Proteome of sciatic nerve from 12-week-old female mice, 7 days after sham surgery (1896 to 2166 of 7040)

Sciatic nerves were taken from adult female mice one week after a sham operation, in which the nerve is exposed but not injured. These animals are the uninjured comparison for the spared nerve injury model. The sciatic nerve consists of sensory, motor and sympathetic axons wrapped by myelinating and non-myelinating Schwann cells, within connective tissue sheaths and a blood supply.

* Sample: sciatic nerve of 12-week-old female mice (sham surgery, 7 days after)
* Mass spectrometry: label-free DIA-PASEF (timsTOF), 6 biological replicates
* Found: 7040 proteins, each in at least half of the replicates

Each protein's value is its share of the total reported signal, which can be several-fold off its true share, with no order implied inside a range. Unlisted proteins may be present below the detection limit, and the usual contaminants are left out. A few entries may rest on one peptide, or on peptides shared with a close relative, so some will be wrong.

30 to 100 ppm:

| Gene | Accession | Protein |
| --- | --- | --- |
| Abcb1a/Abcb1b | P21447 | ATP-dependent translocase ABCB1 |
| Abcf1 | Q6P542 | ATP-binding cassette sub-family F member 1 |
| Abcf2 | Q99LE6 | ATP-binding cassette sub-family F member 2 |
| Ablim1 | Q8K4G5 | Actin-binding LIM protein 1 |
| Adam22 | Q9R1V6 | Disintegrin and metalloproteinase domain-containing protein 22 |
| Ado | Q6PDY2 | 2-aminoethanethiol dioxygenase |
| Adss1 | P28650 | Adenylosuccinate synthetase isozyme 1 |
| Agfg1 | Q8K2K6 | Arf-GAP domain and FG repeat-containing protein 1 |
| Agps | Q8C0I1 | Alkyldihydroxyacetonephosphate synthase, peroxisomal |
| Aimp1 | P31230 | Aminoacyl tRNA synthase complex-interacting multifunctional protein 1 |
| Ak2 | Q9WTP6 | Adenylate kinase 2, mitochondrial |
| Akr1b8 | P45377 | Aldose reductase-related protein 2 |
| Alad | P10518 | Delta-aminolevulinic acid dehydratase |
| Aldh3a1/Aldh3a2 | P47739 | Aldehyde dehydrogenase, dimeric NADP-preferring |
| Ambp | Q07456 | Protein AMBP |
| Ampd2 | Q9DBT5 | AMP deaminase 2 |
| Ankfy1 | Q810B6 | Rabankyrin-5 |
| Ano6 | Q6P9J9 | Anoctamin-6 |
| Anp32e | P97822 | Acidic leucine-rich nuclear phosphoprotein 32 family member E |
| Ap1s2 | Q9DB50 | AP-1 complex subunit sigma-2 |
| Ap3b2 | Q9JME5 | AP-3 complex subunit beta-2 |
| Appl1 | Q8K3H0 | DCC-interacting protein 13-alpha |
| Arg1 | Q61176 | Arginase-1 |
| Arhgap17 | Q3UIA2 | Rho GTPase-activating protein 17 |
| Arhgap39 | P59281 | Rho GTPase-activating protein 39 |
| Arhgef1 | Q61210 | Rho guanine nucleotide exchange factor 1 |
| Arpin | Q9D0A3 | Arpin |
| Atl1 | Q8BH66 | Atlastin-1 |
| Atp6v0a1 | Q9Z1G4 | V-type proton ATPase 116 kDa subunit a 1 |
| Baz1b | Q9Z277 | Tyrosine-protein kinase BAZ1B |
| Bub3 | Q9WVA3 | Mitotic checkpoint protein BUB3 |
| Cacna2d1 | O08532 | Voltage-dependent calcium channel subunit alpha-2/delta-1 |
| Cacybp | Q9CXW3 | Calcyclin-binding protein |
| Cad | B2RQC6 | Multifunctional protein CAD |
| Cadm1 | Q8R5M8 | Cell adhesion molecule 1 |
| Camk1/Camk1d | Q91YS8 | Calcium/calmodulin-dependent protein kinase type 1 |
| Cars1 | Q9ER72 | Cysteine--tRNA ligase, cytoplasmic |
| Cask | O70589 | Peripheral plasma membrane protein CASK |
| Casp3 | P70677 | Caspase-3 |
| Cbfb | Q08024 | Core-binding factor subunit beta |
| Cbr3 | Q8K354 | Carbonyl reductase [NADPH] 3 |
| Ccdc6 | D3YZP9 | Coiled-coil domain-containing protein 6 |
| Cdc42ep4 | Q9JM96 | Cdc42 effector protein 4 |
| Cdh13 | Q9WTR5 | Cadherin-13 |
| Cdh2 | P15116 | Cadherin-2 |
| Celf2 | Q9Z0H4 | CUGBP Elav-like family member 2 |
| Chdh | Q8BJ64 | Choline dehydrogenase, mitochondrial |
| Chm | Q9QXG2 | Rab proteins geranylgeranyltransferase component A 1 |
| Chmp1a | Q921W0 | Charged multivesicular body protein 1a |
| Chmp1b1/Chmp1b2 | Q99LU0 | Charged multivesicular body protein 1B1 |
| Clasp2 | Q8BRT1 | CLIP-associating protein 2 |
| Cldn1 | O88551 | Claudin-1 |
| Coasy | Q9DBL7 | Bifunctional coenzyme A synthase |
| Cpn2 | Q9DBB9 | Carboxypeptidase N subunit 2 |
| Crabp2 | P22935 | Cellular retinoic acid-binding protein 2 |
| Csnk2b | P67871 | Casein kinase II subunit beta |
| Cygb | Q9CX80 | Cytoglobin |
| Dab2 | P98078 | Disabled homolog 2 |
| Dcps | Q9DAR7 | m7GpppX diphosphatase |
| Ddx46 | Q569Z5 | Probable ATP-dependent RNA helicase DDX46 |
| Denr | Q9CQJ6 | Density-regulated protein |
| Dffa | O54786 | DNA fragmentation factor subunit alpha |
| Dgkz | Q80UP3 | Diacylglycerol kinase zeta |
| Dhfr | P00375 | Dihydrofolate reductase |
| Dhrs7 | Q9CXR1 | Dehydrogenase/reductase SDR family member 7 |
| Dhx15 | O35286 | ATP-dependent RNA helicase DHX15 |
| Dhx36 | Q8VHK9 | ATP-dependent DNA/RNA helicase DHX36 |
| Dlg1 | Q811D0 | Disks large homolog 1 |
| Dnajb11 | Q99KV1 | DnaJ homolog subfamily B member 11 |
| Dpep1 | P31428 | Dipeptidase 1 |
| Dtd1 | Q9DD18 | D-aminoacyl-tRNA deacylase 1 |
| Ear1 | P97426 | Eosinophil cationic protein 1 |
| Eci2/Eci3 | Q9WUR2 | Enoyl-CoA delta isomerase 2 |
| Egfr | Q01279 | Epidermal growth factor receptor |
| Eif2s2 | Q99L45 | Eukaryotic translation initiation factor 2 subunit 2 |
| Eif4e | P63073 | Eukaryotic translation initiation factor 4E |
| Emb | P21995 | Embigin |
| Emilin1 | Q99K41 | EMILIN-1 |
| Ermp1 | Q3UVK0 | Endoplasmic reticulum metallopeptidase 1 |
| Esyt2 | Q3TZZ7 | Extended synaptotagmin-2 |
| Ethe1 | Q9DCM0 | Persulfide dioxygenase ETHE1, mitochondrial |
| Exoc4 | O35382 | Exocyst complex component 4 |
| Faf2 | Q3TDN2 | FAS-associated factor 2 |
| Fah | P35505 | Fumarylacetoacetase |
| Fdxr | Q61578 | NADPH:adrenodoxin oxidoreductase, mitochondrial |
| Filip1 | Q9CS72 | Filamin-A-interacting protein 1 |
| Fis1 | Q9CQ92 | Mitochondrial fission 1 protein |
| Fkbp8 | O35465 | Peptidyl-prolyl cis-trans isomerase FKBP8 |
| Fmnl1/Fmnl2 | Q9JL26 | Formin-like protein 1 |
| Frmd8 | Q3UFK8 | FERM domain-containing protein 8 |
| Gaa | P70699 | Lysosomal alpha-glucosidase |
| Gab1 | Q9QYY0 | GRB2-associated-binding protein 1 |
| Gabarap/Gabarapl1/Gabarapl2 | Q9DCD6 | Gamma-aminobutyric acid receptor-associated protein |
| Gak | Q99KY4 | Cyclin-G-associated kinase |
| Galm | Q8K157 | Galactose mutarotase |
| Gbe1 | Q9D6Y9 | 1,4-alpha-glucan-branching enzyme |
| Glrx | Q9QUH0 | Glutaredoxin-1 |
| Gmds | Q8K0C9 | GDP-mannose 4,6 dehydratase |
| Gna12 | P27600 | Guanine nucleotide-binding protein subunit alpha-12 |
| Gnal | Q8CGK7 | Guanine nucleotide-binding protein G(olf) subunit alpha |
| Gpc6 | Q9R087 | Glypican-6 |
| Gpx8 | Q9D7B7 | Probable glutathione peroxidase 8 |
| Gstm7 | Q80W21 | Glutathione S-transferase Mu 7 |
| Gstz1 | Q9WVL0 | Maleylacetoacetate isomerase |
| H2bc21/H2bc26/H2bu2 | Q64524 | Histone H2B type 2-E |
| Hebp2 | Q9WU63 | Heme-binding protein 2 |
| Hint3 | Q9CPS6 | Adenosine 5'-monophosphoramidase HINT3 |
| Hnrnpul1 | Q8VDM6 | Heterogeneous nuclear ribonucleoprotein U-like protein 1 |
| Hook3 | Q8BUK6 | Protein Hook homolog 3 |
| Hsd17b7 | O88736 | 3-keto-steroid reductase/17-beta-hydroxysteroid dehydrogenase 7 |
| Hspb8 | Q9JK92 | Heat shock protein beta-8 |
| Iah1 | Q9DB29 | Isoamyl acetate-hydrolyzing esterase 1 homolog |
| Ide | Q9JHR7 | Insulin-degrading enzyme |
| Idh3g | P70404 | Isocitrate dehydrogenase [NAD] subunit gamma 1, mitochondrial |
| Ifi205a | Q8CGE8 | Interferon-activable protein 205-A |
| Igbp1 | Q61249 | Immunoglobulin-binding protein 1 |
| Igkv6-17 | P01633 | Immunoglobulin kappa chain variable 6-17 |
| Il1rap | Q61730 | Interleukin-1 receptor accessory protein |
| Ilf3 | Q9Z1X4 | Interleukin enhancer-binding factor 3 |
| Impdh2 | P24547 | Inosine-5'-monophosphate dehydrogenase 2 |
| Ipo4 | Q8VI75 | Importin-4 |
| Isoc1 | Q91V64 | Isochorismatase domain-containing protein 1 |
| Isyna1 | Q9JHU9 | Inositol-3-phosphate synthase 1 |
| Itm2b | O89051 | Integral membrane protein 2B |
| Itpka | Q8R071 | Inositol-trisphosphate 3-kinase A |
| Kank2 | Q8BX02 | KN motif and ankyrin repeat domain-containing protein 2 |
| Kif5c | P28738 | Kinesin heavy chain isoform 5C |
| Kifap3 | P70188 | Kinesin-associated protein 3 |
| Lamtor1 | Q9CQ22 | Ragulator complex protein LAMTOR1 |
| Lars1 | Q8BMJ2 | Leucine--tRNA ligase, cytoplasmic |
| Lars2 | Q8VDC0 | Probable leucine--tRNA ligase, mitochondrial |
| Letm1 | Q9Z2I0 | Mitochondrial proton/calcium exchanger protein |
| Lrpprc | Q6PB66 | Leucine-rich PPR motif-containing protein, mitochondrial |
| Lrrc57 | Q9D1G5 | Leucine-rich repeat-containing protein 57 |
| Luc7l/Luc7l2 | Q9CYI4 | Putative RNA-binding protein Luc7-like 1 |
| Luc7l2 | Q7TNC4 | Putative RNA-binding protein Luc7-like 2 |
| Lypla1 | P97823 | Acyl-protein thioesterase 1 |
| Man1a1 | P45700 | Mannosyl-oligosaccharide 1,2-alpha-mannosidase IA |
| Mark1/Mark2/Mark3/… | Q8VHJ5 | Serine/threonine-protein kinase MARK1 |
| Mccc1 | Q99MR8 | Methylcrotonoyl-CoA carboxylase subunit alpha, mitochondrial |
| Me2 | Q99KE1 | NAD-dependent malic enzyme, mitochondrial |
| Mpdz | Q8VBX6 | Multiple PDZ domain protein |
| Mpp2/Pals2 | Q9WV34 | MAGUK p55 subfamily member 2 |
| Mpst | Q99J99 | 3-mercaptopyruvate sulfurtransferase |
| Mrc2 | Q64449 | C-type mannose receptor 2 |
| Mup2 | P11589 | Major urinary protein 2 |
| Mybbp1a | Q7TPV4 | Myb-binding protein 1A |
| Mylk | Q6PDN3 | Myosin light chain kinase, smooth muscle |
| Myo18a | Q9JMH9 | Unconventional myosin-XVIIIa |
| Myo9b | Q9QY06 | Unconventional myosin-IXb |
| Ncstn | P57716 | Nicastrin |
| Ndufa2 | Q9CQ75 | NADH dehydrogenase [ubiquinone] 1 alpha subcomplex subunit 2 |
| Ndufb6 | Q3UIU2 | NADH dehydrogenase [ubiquinone] 1 beta subcomplex subunit 6 |
| Ndufs6 | P52503 | NADH dehydrogenase [ubiquinone] iron-sulfur protein 6, mitochondrial |
| Nek7 | Q9ES74 | Serine/threonine-protein kinase Nek7 |
| Nfasc | Q810U3 | Neurofascin |
| Nif3l1 | Q9EQ80 | NIF3-like protein 1 |
| Nit2 | Q9JHW2 | Omega-amidase NIT2 |
| Nme3 | Q9WV85 | Nucleoside diphosphate kinase 3 |
| Nqo1 | Q64669 | NAD(P)H dehydrogenase [quinone] 1 |
| Nucb2 | P81117 | Nucleobindin-2 |
| Nudcd2 | Q9CQ48 | NudC domain-containing protein 2 |
| Numa1 | E9Q7G0 | Nuclear mitotic apparatus protein 1 |
| Ociad1 | Q9CRD0 | OCIA domain-containing protein 1 |
| Oplah | Q8K010 | 5-oxoprolinase |
| Otud6b | Q8K2H2 | Deubiquitinase OTUD6B |
| P3h1 | Q3V1T4 | Prolyl 3-hydroxylase 1 |
| Pcbd1 | P61458 | Pterin-4-alpha-carbinolamine dehydratase |
| Pcca | Q91ZA3 | Propionyl-CoA carboxylase alpha chain, mitochondrial |
| Pccb | Q99MN9 | Propionyl-CoA carboxylase beta chain, mitochondrial |
| Pck2 | Q8BH04 | Phosphoenolpyruvate carboxykinase [GTP], mitochondrial |
| Pdhx | Q8BKZ9 | Pyruvate dehydrogenase protein X component, mitochondrial |
| Pecam1 | Q08481 | Platelet endothelial cell adhesion molecule |
| Plaa | P27612 | Phospholipase A-2-activating protein |
| Plac8 | Q9JI48 | Placenta-specific gene 8 protein |
| Plekha7 | Q3UIL6 | Pleckstrin homology domain-containing family A member 7 |
| Plekho2 | Q8K124 | Pleckstrin homology domain-containing family O member 2 |
| Ppa2 | Q91VM9 | Inorganic pyrophosphatase 2, mitochondrial |
| Ppme1 | Q8BVQ5 | Protein phosphatase methylesterase 1 |
| Ppp1r12a/Ppp1r12b | Q9DBR7 | Protein phosphatase 1 regulatory subunit 12A |
| Ppp1r21 | Q3TDD9 | Protein phosphatase 1 regulatory subunit 21 |
| Ppp2r5e | Q61151 | Serine/threonine-protein phosphatase 2A 56 kDa regulatory subunit epsilon isoform |
| Ppp3cb | P48453 | Serine/threonine-protein phosphatase 2B catalytic subunit beta isoform |
| Ppp5c | Q60676 | Serine/threonine-protein phosphatase 5 |
| Ppp6c | Q9CQR6 | Serine/threonine-protein phosphatase 6 catalytic subunit |
| Prkaa1 | Q5EG47 | 5'-AMP-activated protein kinase catalytic subunit alpha-1 |
| Prkar2a | P12367 | cAMP-dependent protein kinase type II-alpha regulatory subunit |
| Prkcd | P28867 | Protein kinase C delta type |
| Prmt5 | Q8CIG8 | Protein arginine N-methyltransferase 5 |
| Prrc1 | Q3UPH1 | Protein PRRC1 |
| Psmb9 | Psmb9 |  |
| Psmf1 | Q8BHL8 | Proteasome inhibitor PI31 subunit |
| Ptbp3 | Q8BHD7 | Polypyrimidine tract-binding protein 3 |
| Ptgr1 | Q91YR9 | Prostaglandin reductase 1 |
| Ptgr3 | Q8BGC4 | Prostaglandin reductase-3 |
| Ptprj | Q64455 | Receptor-type tyrosine-protein phosphatase eta |
| Puf60 | Q3UEB3 | Poly(U)-binding-splicing factor PUF60 |
| Rab22a/Rab31 | P35285 | Ras-related protein Rab-22A |
| Rab32 | Q9CZE3 | Ras-related protein Rab-32 |
| Rab8a | P55258 | Ras-related protein Rab-8A |
| Rbm14 | Q8C2Q3 | RNA-binding protein 14 |
| Rbm39 | Q8VH51 | RNA-binding protein 39 |
| Rbm8a | Q9CWZ3 | RNA-binding protein 8A |
| Rigi | Q6Q899 | Antiviral innate immune response receptor RIG-I |
| Rnps1 | Q99M28 | RNA-binding protein with serine-rich domain 1 |
| Rock1/Rock2 | P70335 | Rho-associated protein kinase 1 |
| Rras2 | P62071 | Ras-related protein R-Ras2 |
| RtcA | Q9D7H3 | RNA 3'-terminal phosphate cyclase |
| Rtkn | Q8C6B2 | Rhotekin |
| S100a9 | P31725 | Protein S100-A9 |
| Scamp2 | Q9ERN0 | Secretory carrier-associated membrane protein 2 |
| Scamp3 | O35609 | Secretory carrier-associated membrane protein 3 |
| Scarb2 | O35114 | Lysosome membrane protein 2 |
| Sec23ip | Q6NZC7 | SEC23-interacting protein |
| Sec61g | P60060 | Protein transport protein Sec61 subunit gamma |
| Sec62 | Q8BU14 | Translocation protein SEC62 |
| Septin5 | Q9Z2Q6 | Septin-5 |
| Serpina10 | Q8R121 | Protein Z-dependent protease inhibitor |
| Serpina1c/Serpina1d/Serpina1e | Q00896 | Alpha-1-antitrypsin 1-3 |
| Sf3b1 | Q99NB9 | Splicing factor 3B subunit 1 |
| Sh3pxd2b | A2AAY5 | SH3 and PX domain-containing protein 2B |
| Slc1a5 | P51912 | Neutral amino acid transporter B(0) |
| Slc25a13 | Q9QXX4 | Electrogenic aspartate/glutamate antiporter SLC25A13, mitochondrial |
| Slc35b2 | Q91ZN5 | Adenosine 3'-phospho 5'-phosphosulfate transporter 1 |
| Slk | O54988 | STE20-like serine/threonine-protein kinase |
| Smchd1 | Q6P5D8 | Structural maintenance of chromosomes flexible hinge domain-containing protein 1 |
| Smoc2 | Q8CD91 | SPARC-related modular calcium-binding protein 2 |
| Snap91 | Q61548 | Clathrin coat assembly protein AP180 |
| Snrnp200 | Q6P4T2 | U5 small nuclear ribonucleoprotein 200 kDa helicase |
| Sntb2 | Q61235 | Beta-2-syntrophin |
| Spcs3 | Q6ZWQ7 | Signal peptidase complex subunit 3 |
| Srp14 | P16254 | Signal recognition particle 14 kDa protein |
| Steap4 | Q923B6 | Metalloreductase STEAP4 |
| Stk3/Stk4 | Q9JI10 | Serine/threonine-protein kinase 3 |
| Stoml2 | Q99JB2 | Stomatin-like protein 2, mitochondrial |
| Stt3b | Q3TDQ1 | Dolichyl-diphosphooligosaccharide--protein glycosyltransferase subunit STT3B |
| Stx4 | P70452 | Syntaxin-4 |
| Stxbp3 | Q60770 | Syntaxin-binding protein 3 |
| Suclg2 | Q9Z2I8 | Succinate--CoA ligase [GDP-forming] subunit beta, mitochondrial |
| Sumo1 | P63166 | Small ubiquitin-related modifier 1 |
| Sun2 | Q8BJS4 | SUN domain-containing protein 2 |
| Syp | Q62277 | Synaptophysin |
| Tbca | P48428 | Tubulin-specific chaperone A |
| Thbd | P15306 | Thrombomodulin |
| Thbs3 | Q05895 | Thrombospondin-3 |
| Thop1 | Q8C1A5 | Thimet oligopeptidase |
| Tm9sf2 | P58021 | Transmembrane 9 superfamily member 2 |
| Tm9sf3 | Q9ET30 | Transmembrane 9 superfamily member 3 |
| Tmem30a | Q8VEK0 | Cell cycle control protein 50A |
| Tmem65 | Q4VAE3 | Transmembrane protein 65 |
| Tnc | Q80YX1 | Tenascin |
| Top1 | Q04750 | DNA topoisomerase 1 |
| Tor1aip2 | Tor1aip2 |  |
| Tpr | F6ZDS4 | Nucleoprotein TPR |
| Trappc6b | Q9D289 | Trafficking protein particle complex subunit 6B |
| Ttc38 | A3KMP2 | Tetratricopeptide repeat protein 38 |
| Ttl | P38585 | Tubulin--tyrosine ligase |
| Twf2 | Q9Z0P5 | Twinfilin-2 |
| Uba5 | Q8VE47 | Ubiquitin-like modifier-activating enzyme 5 |
| Ubap2l | Q80X50 | Ubiquitin-associated protein 2-like |
| Ube2o | Q6ZPJ3 | (E3-independent) E2 ubiquitin-conjugating enzyme UBE2O |
| Ube2z | Q3UE37 | Ubiquitin-conjugating enzyme E2 Z |
| Ubxn1 | Q922Y1 | UBX domain-containing protein 1 |
| Uqcr10 | Q8R1I1 | Cytochrome b-c1 complex subunit 9 |
| Usp7 | Q6A4J8 | Ubiquitin carboxyl-terminal hydrolase 7 |
| Vps25 | Q9CQ80 | Vacuolar protein-sorting-associated protein 25 |
| Vps50 | Q8CI71 | Syndetin |
| Vps51 | Q3UVL4 | Vacuolar protein sorting-associated protein 51 homolog |
| Yars2 | Q8BYL4 | Tyrosine--tRNA ligase, mitochondrial |
| Yes1 | Q04736 | Tyrosine-protein kinase Yes |
| Zc2hc1a | Q8BJH1 | Zinc finger C2HC domain-containing protein 1A |